**MRPL20 Large ribosomal subunit protein bL20m, Homo sapiens (entries 1 to 268 of 536)**

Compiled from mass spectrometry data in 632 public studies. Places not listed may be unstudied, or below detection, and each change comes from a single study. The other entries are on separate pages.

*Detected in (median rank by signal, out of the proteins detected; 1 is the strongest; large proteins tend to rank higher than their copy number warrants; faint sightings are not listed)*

Merkel cell carcinoma xenograft tumor (Homo sapiens with Mus musculus): #1100 of 11000 (1 study)
differentiated neural progenitor cells: #1000 of 5900 (1 study)
143B cells: #970 of 4500 (1 study)
KM12 cells: #1300 of 6700 (1 study)
MAST109 cells: #1600 of 8700 (1 study)
germinal vesicle oocytes: #1300 of 6000 (1 study)
Mast97 cells: #1700 of 8700 (1 study)
VL-17A cells: #1400 of 6100 (1 study)
LNCaP AI cells: #1500 of 6700 (1 study)
colon organoids: #1600 of 7500 (1 study)
KCNR cells: #1800 of 8700 (1 study)
SW1463 cells: #1800 of 8600 (1 study)
colon goblet cells: #1600 of 6800 (1 study)
2-cell embryo: #1500 of 6100 (1 study)
LNCaP cells: #1600 of 6300 (5 studies, 1100 to 3100)
CD4+ T cells: #1800 of 7700 (1 study)
A2780 cells: #1700 of 7300 (3 studies, 1600 to 2700)
Flp-In T-REx 293 cells: #1800 of 8300 (1 study)
pancreatic cancer cells: #1600 of 6300 (3 studies, 1400 to 2800)
right atrial appendage: #1300 of 3900 (1 study)
monocyte-derived macrophages: #1700 of 6300 (2 studies, 1600 to 1800)
OV231 cells: #1900 of 7200 (1 study)
glioma stem cells: #1900 of 7000 (3 studies, 1600 to 3700)
SK-N-BE(2) cells: #1800 of 6600 (2 studies, 1000 to 2600)
T-REx-293 cells: #2100 of 8900 (1 study)
HMy2.C1R cells: #2000 of 7700 (1 study)
temporal artery: #1500 of 4200 (1 study)
rectal cancer: #1400 of 4000 (1 study)
iPSC-derived endothelial cells: #1900 of 6700 (1 study)
IMR-32 cells: #1300 of 3200 (1 study)
fibroblasts (Homo sapiens with Human betaherpesvirus 5): #1900 of 6900 (1 study)
NCI-H23 cells: #1800 of 6100 (2 studies, 1200 to 2400)
H441 cells: #2100 of 7700 (2 studies, 1600 to 2600)
lymphoma cell lines: #2300 of 9100 (1 study)
QBI-293 cells: #2000 of 7000 (1 study)
heart left ventricle: #2000 of 6800 (2 studies, 1600 to 2300)
BE(2)-C cells: #2100 of 7400 (1 study)
colorectal adenoma: #1700 of 5200 (2 studies, 1600 to 1900)
transplanted colon organoids: #1600 of 4700 (1 study)
bladder cancer cell lines: #1700 of 4900 (1 study)
PSN1 cells: #2300 of 8900 (1 study)
EA.hy926 cells: #2200 of 7900 (2 studies, 1600 to 2700)
OVCAR-3 cells: #2300 of 8700 (2 studies, 2200 to 2300)
microglia: #2100 of 7200 (1 study)
MEL202 R625G-DEG cells: #2200 of 7900 (1 study)
HT-1080 cells: #2200 of 8200 (3 studies, 2000 to 2500)
MFM223 and MDA-MB-231 cells: #2100 of 6900 (1 study)
LS180 cells: #2600 of 11000 (1 study)
iPSC-derived dopaminergic neurons: #2400 of 8800 (1 study)
NCI-H660 cells: #2400 of 9500 (1 study)
THP-1 macrophages: #1900 of 5500 (5 studies, 1600 to 3300)
hepatocyte-like cells: #1400 of 3300 (1 study)
HT-29 cells: #2200 of 7500 (5 studies, 800 to 4100)
TIG-3 cells: #2100 of 6700 (1 study)
MEG-01 cells: #2200 of 7300 (2 studies, 1200 to 3200)
mobilized peripheral blood CD34+ cells: #2400 of 8300 (1 study)
imBMEP-A cells: #1600 of 3500 (1 study)
Panc 10.05 cells: #2000 of 5500 (1 study)
skeletal muscle fibers: #1500 of 3200 (1 study)
JHOC-5 cells: #2200 of 6900 (2 studies, 1700 to 2700)
hepatic progenitor cells: #1600 of 3400 (1 study)
THP-1 macrophages (Homo sapiens with Vaccinia virus): #2300 of 7200 (1 study)
SK-N-SH cells (Homo sapiens with Severe acute respiratory syndrome coronavirus 2): #1800 of 4600 (1 study)
NCI-H1975 cells: #2400 of 7900 (1 study)
gastric cancer cell lines: #2400 of 7500 (1 study)
prostate cancer cells: #2500 of 8400 (2 studies, 1500 to 3500)
NB1 cells: #2500 of 8300 (2 studies, 2100 to 2900)
blastocyst: #2100 of 5800 (1 study)
AMO-1 cells: #1400 of 2600 (1 study)
proximal tubular epithelial cells: #2200 of 6400 (1 study)
N/TERT-1 keratinocytes: #2300 of 6900 (1 study)
PEO1 cells: #2200 of 6300 (1 study)
dermal microvascular endothelial cells: #2300 of 6500 (1 study)
diffuse intrinsic pontine glioma cells: #1700 of 3800 (1 study)
osteosarcoma cells: #2400 of 7100 (1 study)
HEK293 Flp-In cells: #2600 of 8400 (1 study)
leukemic stem/progenitor cells: #2500 of 7800 (1 study)
SiHa cells (Homo sapiens with Human papillomavirus type 16): #1800 of 3900 (1 study)
Ishikawa cells: #2400 of 6800 (1 study)
colorectal cancer organoids: #2300 of 6300 (2 studies)
KM12C cells: #2400 of 6800 (1 study)
BT-474 cells: #2300 of 6100 (3 studies, 2200 to 3900)
OMM2.3 cells: #1700 of 3300 (1 study)
HCC1937 cells: #1900 of 4100 (1 study)
hematopoietic stem cells: #1700 of 3500 (1 study)
HPAC cells: #2300 of 6100 (1 study)
OKF6/TERT1 cells: #1900 of 4100 (1 study)
MCF7 and T47D cells: #2500 of 7400 (1 study)
A375R cells: #2200 of 5600 (1 study)
bone marrow mesenchymal stem cells: #2500 of 7100 (1 study)
SNU-C5 cells (Homo sapiens with Escherichia coli): #2800 of 9100 (1 study)
giant cell tumor of bone cells: #2500 of 7000 (1 study)
SaOS-2 cells: #2200 of 5400 (2 studies, 1900 to 2500)
SK-MEL-147 cells: #2700 of 8000 (1 study)
SK-BR-3 cells: #2200 of 5600 (1 study)
NIH:OVCAR-3 cells: #2100 of 4900 (1 study)
induced hepatocytes: #2300 of 5900 (1 study)
craniopharyngioma: #2200 of 5300 (1 study)
HEK293A cells: #2000 of 4400 (1 study)
IMR-90 cells: #2600 of 7500 (1 study)
pancreatic stellate cells: #2000 of 4200 (1 study)
BLM cells: #2700 of 7700 (1 study)
amniotic fluid cells: #1600 of 2700 (1 study)
1321N1 cells: #3200 of 11000 (1 study)
colorectal tumor: #2400 of 6100 (3 studies, 1700 to 3500)
A431 cells: #2400 of 6200 (2 studies, 2100 to 2700)
A549 cells (Homo sapiens with Severe acute respiratory syndrome coronavirus 2): #2400 of 6000 (2 studies, 2300 to 2500)
iPSC-derived astrocytes: #2600 of 6800 (3 studies, 2300 to 3900)
occipital artery: #2000 of 4200 (1 study)
skin organoid epidermis: #2600 of 7100 (1 study)
RD cells: #2800 of 7700 (2 studies, 2700 to 2800)
MCF10A cells: #2700 of 7200 (5 studies, 1600 to 2900)
22Rv1 cells: #2400 of 6000 (5 studies, 1300 to 3000)
jejunal enterocytes: #2500 of 6200 (1 study)
SNU-C5 cells: #2800 of 8000 (1 study)
MV4-11 cells: #2600 of 6700 (5 studies, 1300 to 4200)
MD55A3 cells: #2800 of 7700 (1 study)
ChiPS4 cells: #2000 of 3900 (1 study)
RD cells (Homo sapiens with Enterovirus A71): #1600 of 2600 (1 study)
skin tumor: #2600 of 6500 (1 study)
KYSE-270 cells: #2900 of 8300 (1 study)
SH-SY5Y cells: #2800 of 7500 (12 studies, middle half 2300 to 3500)
H1299 cells: #2800 of 7500 (2 studies)
iPSC-derived cardiomyocyte differentiation culture: #2100 of 4400 (1 study)
Panc-1 cells: #2600 of 6600 (5 studies, 1900 to 3000)
brain: #2600 of 6300 (1 study)
D283 Med cells: #3200 of 9600 (1 study)
pancreas: #2600 of 6200 (3 studies, 2500 to 3300)
HEK293 cells: #2700 of 6800 (31 studies, middle half 2000 to 3400)
low-grade serous ovarian carcinoma cell lines: #2400 of 5500 (1 study)
HepG2 cells: #2600 of 6400 (18 studies, middle half 2100 to 3200)
SK-N-BE(2)-C cells: #2200 of 4700 (1 study)
HUVEC: #2800 of 7500 (4 studies, 2000 to 4500)
RH36 cells: #2100 of 4300 (1 study)
RKO cells: #2500 of 5900 (5 studies, 2000 to 3700)
Jurkat cells: #2700 of 6800 (9 studies, middle half 2400 to 3400)
mammary xenograft tumor (Homo sapiens with Mus musculus): #3000 of 8100 (1 study)
left atrium: #2400 of 5300 (1 study)
T47D cells: #2500 of 5600 (5 studies, 2000 to 3600)
HEK293T cells: #2600 of 6300 (27 studies, middle half 1900 to 3400)
heart: #2200 of 4200 (1 study)
Calu-3 cells: #2900 of 7400 (2 studies, 2700 to 3000)
HCT116 cells: #2700 of 6700 (18 studies, middle half 2500 to 3100)
A549 cells (Homo sapiens with Influenza A virus): #2800 of 7100 (4 studies, 2200 to 3600)
1BR3-hTERT cells: #2900 of 7400 (1 study)
A549 cells (Homo sapiens with Simian adenovirus Y25 with Severe acute respiratory syndrome coronavirus 2): #2700 of 6400 (1 study)
trophectoderm-like cells: #3100 of 8600 (1 study)
MCF-7 cells: #2700 of 6600 (17 studies, middle half 2400 to 3400)
K562 cells: #2700 of 6200 (15 studies, middle half 2300 to 3100)
NCI-H292 cells: #2600 of 6000 (1 study)
VCaP cells: #2700 of 6300 (2 studies, 2300 to 3000)
C3A cells: #2000 of 3400 (1 study)
valve interstitial cells: #3000 of 7600 (1 study)
CD8+ CAR-T cells: #2700 of 6400 (1 study)
SU.86.86 cells: #3100 of 7900 (1 study)
induced pluripotent stem cells: #3000 of 7800 (13 studies, middle half 2200 to 3400)
HCT-15 cells: #2500 of 5400 (1 study)
prostate tumor orthograft (Homo sapiens with Mus musculus): #1900 of 3000 (1 study)
Huh7 cells (Homo sapiens with SARS coronavirus): #2800 of 6500 (1 study)
cardiac organoids: #2500 of 5100 (2 studies, 2400 to 2500)
MDA-MB-468 cells: #2800 of 6700 (3 studies, 2500 to 4300)
pluripotent stem cells: #2600 of 5600 (1 study)
LP-1 cells: #3100 of 8100 (1 study)
bile duct: #2400 of 4600 (1 study)
Flp-In 293 cells: #3000 of 7700 (1 study)
MM.1S cells: #2700 of 6100 (6 studies, 2200 to 3600)
DAOY cells: #2900 of 7000 (1 study)
RPE1 cells: #2500 of 5100 (2 studies, 1900 to 3100)
A549 cells: #2900 of 6900 (21 studies, middle half 2500 to 3700)
embryonic stem cells: #3000 of 7200 (5 studies, 1400 to 5100)
Huh7 cells: #3000 of 7500 (8 studies, middle half 2500 to 3600)
osteoblasts: #3000 of 7100 (1 study)
LS1034 cells: #3100 of 7900 (1 study)
SK-MEL-2 cells: #2900 of 6600 (1 study)
skeletal muscle: #2400 of 4600 (2 studies, 1900 to 2900)
AGS cells: #2600 of 5300 (3 studies, 2300 to 2600)
NBL-S cells: #2200 of 3900 (1 study)
THP-1 cells (Homo sapiens with Semliki Forest virus): #2500 of 4900 (1 study)
SK-N-SH cells: #2000 of 3300 (1 study)
jejunal enteroids: #2900 of 6700 (1 study)
intestinal organoid monolayers (Homo sapiens with microbial community): #2900 of 6300 (1 study)
LUHMES cells: #2500 of 4700 (2 studies, 2200 to 2700)
interventricular septum: #2700 of 5400 (1 study)
NLF cells: #2200 of 3600 (1 study)
dermal fibroblasts: #2900 of 6400 (3 studies, 1700 to 4500)
iPSC-derived macrophages: #3100 of 7200 (2 studies, 2700 to 3400)
prostate cancer organoids: #3000 of 7100 (1 study)
Caco-2 cells (Homo sapiens with Severe acute respiratory syndrome coronavirus 2): #2800 of 5900 (2 studies, 2000 to 3600)
SK-MEL-28 cells: #3000 of 7000 (2 studies, 1900 to 4100)
DLD-1 cells: #3000 of 6600 (5 studies, 2600 to 5200)
451Lu cells: #2300 of 4000 (1 study)
Huh7 cells (Homo sapiens with MERS coronavirus): #3000 of 6900 (1 study)
EGI-1 cells: #2800 of 5800 (1 study)
iPSC-derived astrocytes (Homo sapiens with JC polyomavirus): #3200 of 7600 (1 study)
induced neurons: #3000 of 6800 (2 studies, 2500 to 3600)
PC-3 cells: #3100 of 7200 (6 studies, 2100 to 5300)
HAP1 cells: #3100 of 7100 (9 studies, middle half 3000 to 3800)
HaCaT cells: #3000 of 6600 (5 studies, 1400 to 4300)
SK-N-SH cells (Homo sapiens with Japanese encephalitis virus): #2100 of 3200 (1 study)
SW620 cells: #3100 of 6800 (3 studies, 2500 to 3700)
OPM-2 cells: #3300 of 8100 (1 study)
MIA PaCa-2 cells: #2900 of 6100 (8 studies, middle half 2700 to 3300)
TT cells: #3300 of 8100 (1 study)
A375 cells: #2900 of 6000 (11 studies, middle half 2300 to 3100)
OVSAHO cells: #2600 of 5000 (1 study)
placenta barrier model: #3100 of 7000 (1 study)
BT-20 cells: #2900 of 6000 (2 studies, 2400 to 3500)
LS174T cells: #2900 of 6000 (1 study)
Ramos cells: #2800 of 5500 (4 studies, 2400 to 3400)
myocardium: #2900 of 6000 (1 study)
Huh7 cells (Homo sapiens with Severe acute respiratory syndrome coronavirus 2): #2900 of 5900 (2 studies, 2600 to 3200)
H460 cells: #3100 of 6500 (1 study)
SUM159PT cells: #2800 of 5600 (4 studies, 1000 to 3700)
iPSC-derived neurons: #3100 of 6900 (5 studies, 1500 to 4500)
colon cancer cells: #3000 of 6100 (1 study)
cancer cell lines: #3200 of 6900 (2 studies, 2700 to 3600)
SK-N-SH cells (Homo sapiens with West Nile virus): #2200 of 3200 (1 study)
liver sinusoidal endothelial cells: #3200 of 6800 (1 study)
hepatocytes: #2800 of 5200 (1 study)
tumor pericytes: #2800 of 5600 (1 study)
Ewing sarcoma xenograft tumors (Homo sapiens with Mus musculus): #2900 of 5600 (1 study)
embryoid bodies: #2600 of 4700 (1 study)
U2OS cells: #3100 of 6700 (11 studies, middle half 2700 to 3700)
SEM cells: #3500 of 8100 (1 study)
MDA-MB-231-LM2 cells: #2900 of 5600 (1 study)
HFF-1 cells: #3100 of 6500 (2 studies, 2700 to 3500)
IGROV1 cells: #2800 of 5200 (1 study)
melanoma: #3300 of 7300 (1 study)
limbal epithelial stem cells: #2500 of 4100 (1 study)
293T cells (Homo sapiens with Severe acute respiratory syndrome coronavirus 2): #3400 of 7600 (1 study)
RCC4 cells: #3100 of 6300 (1 study)
astrocytes (Homo sapiens with Human immunodeficiency virus 1 with Severe acute respiratory syndrome coronavirus 2): #2900 of 5600 (1 study)
breast tumor: #3200 of 6700 (1 study)
T24 cells: #3400 of 7700 (2 studies, 2900 to 3900)
HL-60 cells: #2900 of 5500 (4 studies, 1300 to 3600)
H4 neuroglioma cells: #2300 of 3500 (1 study)
293T cells: #3400 of 7600 (1 study)
AML cells: #3000 of 5800 (4 studies, 1800 to 3200)
Calu-3 cells (Homo sapiens with Severe acute respiratory syndrome coronavirus 2): #3400 of 7400 (3 studies, 2700 to 3400)
CuFi-5 cells: #2400 of 3700 (1 study)
MelJuSo cells: #2800 of 5000 (2 studies, 2100 to 3500)
CD4+ CAR-T cells: #2800 of 5100 (1 study)
neural progenitor cells: #3400 of 7300 (3 studies, 980 to 4000)
T2 cells: #2700 of 4700 (1 study)
PLB-985 cells: #3000 of 5900 (1 study)
fibroblasts: #3300 of 7000 (4 studies, 2500 to 4900)
astrocytes: #3000 of 5600 (1 study)
Hep3B2.1-7 cells: #3200 of 6600 (1 study)
AsPC-1 cells: #3300 of 6700 (1 study)
HK-2 cells (Homo sapiens with Severe acute respiratory syndrome coronavirus 2): #2600 of 4300 (1 study)
ovarian tumor: #3600 of 8100 (2 studies, 3500 to 3700)
OECM-1 cells: #3300 of 6700 (1 study)
colon: #2700 of 4400 (4 studies, 2100 to 3000)
SNU-387 cells: #3200 of 6300 (2 studies, 2900 to 3500)
MDA-MB-415 cells: #2600 of 4000 (1 study)
aortic endothelial cells: #3200 of 6100 (2 studies, 2400 to 3900)
HFF-1 cells (Homo sapiens with Human betaherpesvirus 5): #2900 of 5100 (1 study)
SK-N-BE(2) cells (Homo sapiens with Human alphaherpesvirus 3): #3000 of 5600 (1 study)
jejunal mucosa: #3200 of 6400 (1 study)
ES-2 cells: #2800 of 4800 (1 study)
NCI-H2030 cells: #3000 of 5600 (2 studies, 2700 to 3300)
right atrium: #2900 of 5200 (2 studies, 2700 to 3200)
U-87 MG cells: #3600 of 7900 (2 studies, 3300 to 3900)
EBC-1 cells: #3400 of 7100 (1 study)
lung endothelial cells: #3800 of 8500 (1 study)
Kasumi-1 cells: #2900 of 5200 (2 studies, 1800 to 4100)
SKOV3-IP1 cells: #3200 of 6300 (1 study)
H9 embryonic stem cells: #2800 of 4600 (1 study)